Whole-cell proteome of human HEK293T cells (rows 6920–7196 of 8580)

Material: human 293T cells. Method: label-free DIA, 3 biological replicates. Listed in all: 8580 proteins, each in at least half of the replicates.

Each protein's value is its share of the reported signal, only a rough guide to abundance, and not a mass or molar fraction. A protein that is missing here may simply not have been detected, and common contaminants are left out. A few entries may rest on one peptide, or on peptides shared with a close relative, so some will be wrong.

symbol,description,share (ppm),found in
SLC11A2,Natural resistance-associated macrophage protein 2,5.7,3/3
SCD5,Stearoyl-CoA desaturase 5,5.7,3/3
PHACTR2,Phosphatase and actin regulator 2,5.7,3/3
DCN,Decorin,5.7,3/3
SMIM8,Small integral membrane protein 8,5.7,3/3
ENGASE,Cytosolic endo-beta-N-acetylglucosaminidase,5.7,3/3
TTC12,Tetratricopeptide repeat protein 12,5.7,3/3
NRN1,Neuritin,5.7,3/3
KBTBD8,Kelch repeat and BTB domain-containing protein 8,5.6,3/3
FAM234B,Protein FAM234B,5.6,3/3
AP1M2,AP-1 complex subunit mu-2,5.6,3/3
RIPOR1,Rho family-interacting cell polarization regulator 1,5.6,3/3
CLK1,Dual specificity protein kinase CLK1,5.6,3/3
TRAM2,Translocating chain-associated membrane protein 2,5.6,3/3
JAG2,Protein jagged-2,5.6,2/3
E2F3,Transcription factor E2F3,5.6,3/3
KLHDC2,Kelch domain-containing protein 2,5.6,3/3
ITPR3,"Inositol 1,4,5-trisphosphate-gated calcium channel ITPR3",5.6,3/3
MGRN1,E3 ubiquitin-protein ligase MGRN1,5.6,3/3
FILIP1,Filamin-A-interacting protein 1,5.6,3/3
SIAE,Sialate O-acetylesterase,5.6,3/3
MACIR,Macrophage immunometabolism regulator,5.6,3/3
TRAPPC6A,Trafficking protein particle complex subunit 6A,5.6,3/3
HTRA1,Serine protease HTRA1,5.6,3/3
SOX4,Transcription factor SOX-4,5.6,3/3
WDR76,WD repeat-containing protein 76,5.6,3/3
STK17B,Serine/threonine-protein kinase 17B,5.6,3/3
TMEM102,Transmembrane protein 102,5.6,3/3
FBLN1,Fibulin-1,5.6,3/3
EFCAB2,Dynein regulatory complex protein 8,5.5,2/3
EMC9,ER membrane protein complex subunit 9,5.5,3/3
AGR2,Anterior gradient protein 2 homolog,5.5,3/3
PPDPF,Pancreatic progenitor cell differentiation and proliferation factor,5.5,3/3
GALNT12,Polypeptide N-acetylgalactosaminyltransferase 12,5.5,3/3
PTEN,"Phosphatidylinositol 3,4,5-trisphosphate 3-phosphatase and dual-specificity protein phosphatase PTEN",5.5,3/3
TRPC4AP,Short transient receptor potential channel 4-associated protein,5.5,3/3
APPBP2,Amyloid protein-binding protein 2,5.5,3/3
MINK1,Misshapen-like kinase 1,5.5,3/3
XXYLT1,Xyloside xylosyltransferase 1,5.5,3/3
PLEKHA8P1/PLEKHA8,Putative protein PLEKHA9,5.5,3/3
CENPP,Centromere protein P,5.5,3/3
PER1,Period circadian protein homolog 1,5.5,3/3
ERAP1,Endoplasmic reticulum aminopeptidase 1,5.5,3/3
JMJD1C,Probable JmjC domain-containing histone demethylation protein 2C,5.5,3/3
CNOT6,CCR4-NOT transcription complex subunit 6,5.5,3/3
CEP250,Centrosome-associated protein CEP250,5.5,3/3
ITM2C,Integral membrane protein 2C,5.5,3/3
PTPRA,Receptor-type tyrosine-protein phosphatase alpha,5.5,3/3
CCDC28B,Coiled-coil domain-containing protein 28B,5.5,3/3
ARHGEF26,Rho guanine nucleotide exchange factor 26,5.5,3/3
SNCG,Gamma-synuclein,5.5,3/3
CLYBL,"Citramalyl-CoA lyase, mitochondrial",5.5,3/3
TENM3,Teneurin-3,5.5,3/3
IL32,Interleukin-32,5.5,2/3
STMN3,Stathmin-3,5.5,3/3
CDAN1,Codanin-1,5.5,3/3
ETV3,ETS translocation variant 3,5.4,3/3
OTULINL,Inactive ubiquitin thioesterase OTULINL,5.4,3/3
GZF1,GDNF-inducible zinc finger protein 1,5.4,3/3
PAIP2B,Polyadenylate-binding protein-interacting protein 2B,5.4,3/3
SMYD4,Protein-lysine N-methyltransferase SMYD4,5.4,3/3
RPAIN,RPA-interacting protein,5.4,3/3
RCCD1,RCC1 domain-containing protein 1,5.4,3/3
PPP3CB,Serine/threonine-protein phosphatase 2B catalytic subunit beta isoform,5.4,3/3
AMD1,S-adenosylmethionine decarboxylase proenzyme,5.4,3/3
AGFG2,Arf-GAP domain and FG repeat-containing protein 2,5.4,3/3
TRMT61B,"tRNA (adenine(58)-N(1))-methyltransferase, mitochondrial",5.4,3/3
ARHGAP11A,Rho GTPase-activating protein 11A,5.4,3/3
WDTC1,WD and tetratricopeptide repeats protein 1,5.4,3/3
TRDMT1,tRNA (cytosine(38)-C(5))-methyltransferase,5.4,3/3
MTHFSD,Methenyltetrahydrofolate synthase domain-containing protein,5.4,3/3
ARHGEF16,Rho guanine nucleotide exchange factor 16,5.4,3/3
SH2D4A,SH2 domain-containing protein 4A,5.4,3/3
HPCAL4,Hippocalcin-like protein 4,5.4,3/3
ZDHHC18,Palmitoyltransferase ZDHHC18,5.4,3/3
ABHD6,Monoacylglycerol lipase ABHD6,5.4,3/3
MGARP,Protein MGARP,5.3,3/3
NEBL,Nebulette,5.3,3/3
LCP1,Plastin-2,5.3,3/3
SH3KBP1,SH3 domain-containing kinase-binding protein 1,5.3,3/3
ATG14,Beclin 1-associated autophagy-related key regulator,5.3,3/3
SLC38A7,Sodium-coupled neutral amino acid transporter 7,5.3,3/3
KAT5,Histone acetyltransferase KAT5,5.3,3/3
KBTBD6,Kelch repeat and BTB domain-containing protein 6,5.3,3/3
IFI35,Interferon-induced 35 kDa protein,5.3,3/3
PCGF3,Polycomb group RING finger protein 3,5.3,3/3
ZFAND3,AN1-type zinc finger protein 3,5.3,3/3
SLC38A10,Solute carrier family 38 member 10,5.3,3/3
FHIP2B,FHF complex subunit HOOK-interacting protein 2B,5.3,3/3
XPR1,Solute carrier family 53 member 1,5.3,3/3
EHD3,EH domain-containing protein 3,5.3,3/3
RNF8,E3 ubiquitin-protein ligase RNF8,5.3,3/3
RWDD2A,RWD domain-containing protein 2A,5.3,3/3
CD82,CD82 antigen,5.3,3/3
VANGL1,Vang-like protein 1,5.3,3/3
PTPN14,Tyrosine-protein phosphatase non-receptor type 14,5.3,3/3
MB21D2,Nucleotidyltransferase MB21D2,5.3,3/3
B4GALT3,"Beta-1,4-galactosyltransferase 3",5.2,3/3
TEFM,"Transcription elongation factor, mitochondrial",5.2,3/3
ZNF655,Zinc finger protein 655,5.2,3/3
NBEAL2,Neurobeachin-like protein 2,5.2,3/3
SRF,Serum response factor,5.2,3/3
A0A3B3IRV1,Histone deacetylase,5.2,3/3
ASPHD1,Aspartate beta-hydroxylase domain-containing protein 1,5.2,2/3
N4BP2,NEDD4-binding protein 2,5.2,3/3
NRXN1,Neurexin-1,5.2,3/3
DTWD2,tRNA-uridine aminocarboxypropyltransferase 2,5.2,3/3
KIAA0319L,Dyslexia-associated protein KIAA0319-like protein,5.2,3/3
CARD19,Caspase recruitment domain-containing protein 19,5.2,3/3
GIMAP1-GIMAP5,GIMAP1-GIMAP5 readthrough,5.2,2/3
TMEM175,Endosomal/lysosomal proton channel TMEM175,5.2,3/3
CEBPB,CCAAT/enhancer-binding protein beta,5.2,3/3
ITPKC,Inositol-trisphosphate 3-kinase C,5.2,3/3
SFR1,Swi5-dependent recombination DNA repair protein 1 homolog,5.2,3/3
SDCCAG8,Serologically defined colon cancer antigen 8,5.2,3/3
WWP2,NEDD4-like E3 ubiquitin-protein ligase WWP2,5.2,3/3
APOBEC3B,DNA dC->dU-editing enzyme APOBEC-3B,5.2,3/3
PRKAR1B,cAMP-dependent protein kinase type I-beta regulatory subunit,5.2,3/3
ACP6,Lysophosphatidic acid phosphatase type 6,5.2,3/3
BSCL2,Seipin,5.2,3/3
ACE,Angiotensin-converting enzyme,5.2,3/3
ZMYND11,Zinc finger MYND domain-containing protein 11,5.2,3/3
POFUT2,GDP-fucose protein O-fucosyltransferase 2,5.2,3/3
DHRS1,Dehydrogenase/reductase SDR family member 1,5.2,3/3
PIAS2,E3 SUMO-protein ligase PIAS2,5.2,3/3
ANXA3,Annexin A3,5.2,3/3
PRKCQ,Protein kinase C theta type,5.2,3/3
OGDHL,"2-oxoglutarate dehydrogenase-like, mitochondrial",5.1,3/3
FAM117B,Protein FAM117B,5.1,3/3
MLF1,Myeloid leukemia factor 1,5.1,3/3
SERINC3,Serine incorporator 3,5.1,3/3
ZNF445,Zinc finger protein 445,5.1,3/3
POLM,DNA-directed DNA/RNA polymerase mu,5.1,3/3
TBC1D1,TBC1 domain family member 1,5.1,3/3
GALNT4,Polypeptide N-acetylgalactosaminyltransferase 4,5.1,3/3
HSPG2,Basement membrane-specific heparan sulfate proteoglycan core protein,5.1,3/3
TAOK3,Serine/threonine-protein kinase TAO3,5.1,3/3
KDSR,3-ketodihydrosphingosine reductase,5.1,3/3
B4GALT7,"Beta-1,4-galactosyltransferase 7",5.1,3/3
ZNF185,Zinc finger protein 185,5.1,3/3
CPNE8,Copine-8,5.1,3/3
CEP128,Centrosomal protein of 128 kDa,5.1,3/3
IGFBP2,Insulin-like growth factor-binding protein 2,5.1,3/3
BLOC1S2,Biogenesis of lysosome-related organelles complex 1 subunit 2,5.1,3/3
CLU,Clusterin,5.1,3/3
MFSD10,Major facilitator superfamily domain-containing protein 10,5.1,3/3
PDE4DIP,Myomegalin,5.1,3/3
CADPS2,Calcium-dependent secretion activator 2,5.1,3/3
EDARADD,Ectodysplasin-A receptor-associated adapter protein,5.1,3/3
JADE1,Protein Jade-1,5.1,3/3
CEBPZOS,Protein CEBPZOS,5.1,3/3
UBASH3B,Ubiquitin-associated and SH3 domain-containing protein B,5.1,3/3
PARP10,Protein mono-ADP-ribosyltransferase PARP10,5.1,2/3
IFT88,Intraflagellar transport protein 88 homolog,5.1,3/3
CLMN,Calmin,5.1,3/3
ITGB1BP1,Integrin beta-1-binding protein 1,5.1,3/3
RFWD3,E3 ubiquitin-protein ligase RFWD3,5.1,3/3
RAPGEF1,Rap guanine nucleotide exchange factor 1,5.1,3/3
SKI,Ski oncogene,5.1,3/3
HSPBAP1,HSPB1-associated protein 1,5.1,3/3
DOK1,Docking protein 1,5.1,3/3
HMGN5,High mobility group nucleosome-binding domain-containing protein 5,5.1,3/3
DSTYK,Dual serine/threonine and tyrosine protein kinase,5.1,3/3
SCAI,Protein SCAI,5,3/3
NQO1,NAD(P)H dehydrogenase [quinone] 1,5,3/3
TANC2,Protein TANC2,5,3/3
SMURF2,E3 ubiquitin-protein ligase SMURF2,5,3/3
ANKRD49,Ankyrin repeat domain-containing protein 49,5,3/3
SLC35F2,Solute carrier family 35 member F2,5,3/3
CHSY1,Chondroitin sulfate synthase 1,5,3/3
AKR1C1,Aldo-keto reductase family 1 member C1,5,3/3
AP5B1,AP-5 complex subunit beta-1,5,3/3
TEX2,Testis-expressed protein 2,5,3/3
MELK,Maternal embryonic leucine zipper kinase,5,3/3
CMIP,C-Maf-inducing protein,5,3/3
FOXO3B,Forkhead box protein O3B,5,3/3
ZNF511,Zinc finger protein 511,5,3/3
SELENOS,Selenoprotein S,5,3/3
TNKS,Poly [ADP-ribose] polymerase tankyrase-1,5,3/3
EML3,Echinoderm microtubule-associated protein-like 3,5,3/3
ATF7IP,Activating transcription factor 7-interacting protein 1,5,3/3
LRP1,Prolow-density lipoprotein receptor-related protein 1,5,3/3
HERPUD1,Homocysteine-responsive endoplasmic reticulum-resident ubiquitin-like domain member 1 protein,5,3/3
CASP4,Caspase-4,5,3/3
TMEM51,Transmembrane protein 51,4.9,3/3
NES,Nestin,4.9,3/3
CHN1,N-chimaerin,4.9,3/3
OSBPL2,Oxysterol-binding protein-related protein 2,4.9,3/3
GMPR,GMP reductase 1,4.9,3/3
ATG4A,Cysteine protease ATG4A,4.9,3/3
TRAPPC9,Trafficking protein particle complex subunit 9,4.9,3/3
PTS,6-pyruvoyl tetrahydrobiopterin synthase,4.9,3/3
EBAG9,Receptor-binding cancer antigen expressed on SiSo cells,4.9,3/3
LRRC8B,Volume-regulated anion channel subunit LRRC8B,4.9,3/3
DHRS3,Short-chain dehydrogenase/reductase 3,4.9,3/3
MTMR10,Myotubularin-related protein 10,4.9,3/3
FXYD5,FXYD domain-containing ion transport regulator 5,4.9,3/3
RBM20,RNA-binding protein 20,4.9,3/3
NFYB,Nuclear transcription factor Y subunit beta,4.9,3/3
RAD17,Cell cycle checkpoint protein RAD17,4.9,3/3
CRYM,Ketimine reductase mu-crystallin,4.9,3/3
INPP5K,Inositol polyphosphate 5-phosphatase K,4.9,3/3
NTAQ1,Protein N-terminal glutamine amidohydrolase,4.9,3/3
ZEB1,Zinc finger E-box-binding homeobox 1,4.9,3/3
DMXL2,DmX-like protein 2,4.9,3/3
CDC37L1,Hsp90 co-chaperone Cdc37-like 1,4.9,3/3
NKX2-4,Homeobox protein Nkx-2.4,4.9,3/3
AXIN1,Axin-1,4.9,3/3
SATB2,DNA-binding protein SATB2,4.9,3/3
SHROOM1,Protein Shroom1,4.9,3/3
LENG8,Leukocyte receptor cluster member 8,4.9,3/3
ALX4,Homeobox protein aristaless-like 4,4.8,3/3
FMNL2,Formin-like protein 2,4.8,3/3
CENPO,Centromere protein O,4.8,3/3
FIG4,Polyphosphoinositide phosphatase,4.8,3/3
ARHGEF10,Rho guanine nucleotide exchange factor 10,4.8,3/3
ST3GAL4,"CMP-N-acetylneuraminate-beta-galactosamide-alpha-2,3-sialyltransferase 4",4.8,3/3
ATG101,Autophagy-related protein 101,4.8,3/3
SDF2,Stromal cell-derived factor 2,4.8,3/3
ZNF22,Zinc finger protein 22,4.8,3/3
UVSSA,UV-stimulated scaffold protein A,4.8,3/3
KIAA0930,Uncharacterized protein KIAA0930,4.8,3/3
SPIRE1,Protein spire homolog 1,4.8,3/3
HECA,Headcase protein homolog,4.8,3/3
ANAPC15,Anaphase-promoting complex subunit 15,4.8,3/3
CD109,CD109 antigen,4.8,3/3
DYNC2I1,Cytoplasmic dynein 2 intermediate chain 1,4.8,3/3
SEPTIN1,Septin-1,4.8,3/3
EXT2,Exostosin-2,4.8,3/3
ZNF580,Zinc finger protein 580,4.8,3/3
MED17,Mediator of RNA polymerase II transcription subunit 17,4.8,3/3
CERS5,Ceramide synthase 5,4.8,3/3
OPTN,Optineurin,4.8,3/3
TTC7B,Tetratricopeptide repeat protein 7B,4.8,3/3
TEX30,Testis-expressed protein 30,4.7,3/3
RMI1,RecQ-mediated genome instability protein 1,4.7,3/3
DNAJB14,DnaJ homolog subfamily B member 14,4.7,3/3
SCAPER,S phase cyclin A-associated protein in the endoplasmic reticulum,4.7,3/3
AFG1L,AFG1-like ATPase,4.7,3/3
FER,Tyrosine-protein kinase Fer,4.7,3/3
ANKRD20A1,Ankyrin repeat domain-containing protein 20A1,4.7,3/3
CEP63,Centrosomal protein of 63 kDa,4.7,3/3
CNGA3,Cyclic nucleotide-gated channel alpha-3,4.7,3/3
FAM204A,Protein FAM204A,4.7,3/3
RPGRIP1L,Protein fantom,4.7,3/3
CYB5D2,Neuferricin,4.7,3/3
TBL3,Transducin beta-like protein 3,4.7,3/3
AGO3,Protein argonaute-3,4.7,3/3
CCDC102A,Coiled-coil domain-containing protein 102A,4.7,3/3
NATD1,Protein NATD1,4.7,3/3
CCNL2,Cyclin-L2,4.7,3/3
TMEM14C,Transmembrane protein 14C,4.7,3/3
SKA1,SKA complex subunit 1,4.7,3/3
AP5S1,AP-5 complex subunit sigma-1,4.7,3/3
TIMP1,Metalloproteinase inhibitor 1,4.7,3/3
CREB5,Cyclic AMP-responsive element-binding protein 5,4.7,3/3
CBY1,Protein chibby homolog 1,4.7,3/3
NAA16,"N-alpha-acetyltransferase 16, NatA auxiliary subunit",4.7,3/3
COBLL1,Cordon-bleu protein-like 1,4.7,3/3
GAL,Galanin peptides,4.7,3/3
PHF20,PHD finger protein 20,4.7,3/3
PLCD3,"1-phosphatidylinositol 4,5-bisphosphate phosphodiesterase delta-3",4.7,3/3
SERGEF,Secretion-regulating guanine nucleotide exchange factor,4.6,3/3
ZNF703,Zinc finger protein 703,4.6,3/3
ACSS2,"Acetyl-coenzyme A synthetase, cytoplasmic",4.6,3/3
FBXL3,F-box/LRR-repeat protein 3,4.6,3/3
FBXO4,F-box only protein 4,4.6,3/3
PNMA8A,Paraneoplastic antigen-like protein 8A,4.6,3/3
SRRD,SRR1-like protein,4.6,3/3
ALS2,Alsin,4.6,3/3
EYA4,Protein phosphatase EYA4,4.6,3/3
NPAT,Protein NPAT,4.6,3/3
ARHGAP31,Rho GTPase-activating protein 31,4.6,3/3
PDSS1,All trans-polyprenyl-diphosphate synthase PDSS1,4.6,3/3
SAMD11,Sterile alpha motif domain-containing protein 11,4.6,3/3
RXRA,Retinoic acid receptor RXR-alpha,4.6,3/3
XYLT2,Xylosyltransferase 2,4.6,3/3